# Cricetulus griseus Phgdh D-3-phosphoglycerate dehydrogenase

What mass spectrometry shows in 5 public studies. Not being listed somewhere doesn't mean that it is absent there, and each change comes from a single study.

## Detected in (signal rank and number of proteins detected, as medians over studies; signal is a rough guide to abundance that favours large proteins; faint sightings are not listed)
  CHO-K1 cells — rank 110 of 3700 (4 studies, 48 to 210)
  CHO-K1GS cells — rank 400 of 4700 (1 study)

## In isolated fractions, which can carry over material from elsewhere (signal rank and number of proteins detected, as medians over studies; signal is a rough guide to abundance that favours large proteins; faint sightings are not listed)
  CHO-K1 cells, microvesicles — rank 79 of 300 (1 study)
  CHO cells, culture medium — rank 200 of 1400 (1 study)

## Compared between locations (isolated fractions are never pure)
  Cricetulus griseus CHO-K1 cells; small extracellular vesicles vs microvesicles, logarithmic phase: 4.7x lower (n=2)
  Cricetulus griseus CHO-K1 cells; small extracellular vesicles vs microvesicles, late death phase: 10x lower (n=2)
  Cricetulus griseus CHO-K1 cells; small extracellular vesicles vs soluble host cell protein, late death phase: quantified only in EV late death (n=2)